== PE 40:4 ==

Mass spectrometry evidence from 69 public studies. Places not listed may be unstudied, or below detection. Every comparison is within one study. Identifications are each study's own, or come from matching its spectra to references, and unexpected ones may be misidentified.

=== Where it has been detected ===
- liver (Mus musculus) [11 studies]
- blood plasma (Homo sapiens) [6 studies]
- blood plasma (Mus musculus) [4 studies]
- blood serum (Homo sapiens) [3 studies]
- skeletal muscle (Mus musculus) [3 studies]
- retina (Mus musculus) [3 studies]
- sciatic nerve (Mus musculus) [3 studies]
- brain (Mus musculus) [3 studies]
- Huh-7 Lok cells (Homo sapiens) [2 studies]
- kidney (Mus musculus) [2 studies]
- heart (Mus musculus) [2 studies]
- right ventricle (Ovis aries) [2 studies]
- eggs (Aedes albopictus) [1 study]
- blood plasma (Canis lupus familiaris) [1 study]
- Huh7 cells (Homo sapiens) [1 study]
- GSC 8-11 cells (Homo sapiens) [1 study]
- pancreatic cyst fluid (Homo sapiens) [1 study]
- skeletal muscle (Homo sapiens) [1 study]
- muscle (Homo sapiens) [1 study]
- liver (Homo sapiens) [1 study]
- BT-549 cells (Homo sapiens) [1 study]
- prostate (Homo sapiens) [1 study]
- 22Rv1 cells (Homo sapiens) [1 study]
- BE(1)N cells (Homo sapiens) [1 study]
- BE(2) cells (Homo sapiens) [1 study]
- CHLA-122 cells (Homo sapiens) [1 study]
- CHLA-136 cells (Homo sapiens) [1 study]
- CHLA-15 cells (Homo sapiens) [1 study]
- CHLA-20 cells (Homo sapiens) [1 study]
- COG-N-144 cells (Homo sapiens) [1 study]
- COG-N-145 cells (Homo sapiens) [1 study]
- hepatocytes (Homo sapiens) [1 study]
- umbilical cord blood plasma (Homo sapiens) [1 study]
- cord blood plasma (Homo sapiens) [1 study]
- brain organoids (Homo sapiens) [1 study]
- HEK293T cells (Homo sapiens) [1 study]
- hippocampus (Homo sapiens) [1 study]
- frontal cortex (Homo sapiens) [1 study]
- HEK293 cells (Homo sapiens) [1 study]
- iPSC-derived microglia (Homo sapiens) [1 study]
- microglia (Homo sapiens) [1 study]
- adrenal gland (Mus musculus) [1 study]
- brown adipose tissue (Mus musculus) [1 study]
- ear skin (Mus musculus) [1 study]
- small intestine (Mus musculus) [1 study]
- dorsal root ganglion (Mus musculus) [1 study]
- macrophages (Mus musculus) [1 study]
- epididymal adipose tissue (Mus musculus) [1 study]
- cerebral cortex (Mus musculus) [1 study]
- RAW264.7 cells (Mus musculus) [1 study]
- entorhinal cortex (Mus musculus) [1 study]
- primary visual cortex (Mus musculus) [1 study]
- cortical neurons (Mus musculus) [1 study]
- lung airways (Mus musculus) [1 study]
- CH12 cells (Mus musculus) [1 study]
- spinal cord (Mus musculus) [1 study]
- blood serum (Mus musculus) [1 study]
- lung (Mus musculus) [1 study]
- liver tumor (Mus musculus) [1 study]
- mPDAC1 cells (Mus musculus) [1 study]
- pancreatic tumor cancer cells (Mus musculus) [1 study]
- pancreatic cancer cells (Mus musculus) [1 study]
- embryonic cerebral cortex (Mus musculus) [1 study]
- microglia (Mus musculus) [1 study]
- cortex (Mus musculus) [1 study]
- blood plasma (Rattus norvegicus) [1 study]
- supraspinatus muscle (Rattus norvegicus) [1 study]
- distal colon (Rattus norvegicus) [1 study]
- colon (Rattus norvegicus) [1 study]
- intestinal neoplasm (Rattus norvegicus) [1 study]
- cultured cells (Trypanosoma brucei brucei) [1 study]

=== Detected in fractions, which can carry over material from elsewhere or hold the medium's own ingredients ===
- corpus luteum, lipid droplets (Bos taurus) [1 study]
- frontal cortex, extracellular vesicles (Homo sapiens) [1 study]
- RAW264.7 cells, dense microsomes (Mus musculus) [1 study]
- RAW264.7 cells, mitochondria (Mus musculus) [1 study]
- RAW264.7 cells, nucleus (Mus musculus) [1 study]
- RAW264.7 cells, plasma membrane (Mus musculus) [1 study]
- skeletal muscle, mitochondria (Mus musculus) [1 study]

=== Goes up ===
- high fat diet vs control diet, in CHCHD10 S55L heterozygous mice, in heart of 75-day-old mice: 1.6× (n=8)
- high fat diet vs control diet, in wild-type mice, in heart of 75-day-old mice: 1.6× (n=8)
- mdx/mTR vs wild type, in tibialis anterior muscle of mice: 2× (n=6)

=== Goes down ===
- lauric acid-rich diet vs normal chow, both with vehicle, in plasma of female mice with experimental autoimmune encephalomyelitis: 3.6× (n=9)
- Fads2 knockout vs wild type, in brown adipose tissue of 8-10 week old male C57BL/6J mice: 2.5× (n=3)
- fish oil vs control, in colon of rats: 4.1× (n=3)
- fish oil vs no fish oil, both with AOM, in colon of rats: 4× (n=3)
- fish oil vs no fish oil, without tumor, in distal colon of rats: 3.9× (n=3)
- fish oil vs no fish oil, with tumor, in distal colon of rats: 3.6× (n=3)
- Fads2 knockout vs wild type, in ear skin of 8-10 week old male C57BL/6J mice: 2.6× (n=3)
- fatty acid-enriched medium vs untreated, in cultured primary human hepatocytes: 2.2× (n=4)
- Fads2 knockout vs wild type, in liver of 8-10 week old male C57BL/6J mice: 6.4× (n=3)
- aged (112 weeks) vs young (8 weeks), in liver of male C57BL/6J mice: 1.8× (n=5)
- arginine supplementation (1.149 mM) vs none, in TIFM with lipid-replete serum, in KrasG12D; Trp53-null mouse pancreatic ductal adenocarcinoma cells (mPDAC1) cultured in TIFM supplemented with 1.149 mM arginine vs KrasG12D; Trp53-null mouse pancreatic ductal adenocarcinoma cells (mPDAC1) cultured in TIFM: 1.7× (n=3)
- aged (112 weeks) vs young (8 weeks), in femoral muscle of male C57BL/6J mice: 1.7× (n=5)
- Fads2 knockout vs wild type, in small intestine of 8-10 week old male C57BL/6J mice: 4.1× (n=3)
- Cre-positive (Myrf loss) vs Cre-negative, 12 weeks after tamoxifen, in spinal cord of Plp1-iCKO-Myrf mice: 1.8× (n=5)

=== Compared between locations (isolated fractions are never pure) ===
- cord blood vs first trimester maternal plasma, in Homo sapiens: 1.5× lower (n=44)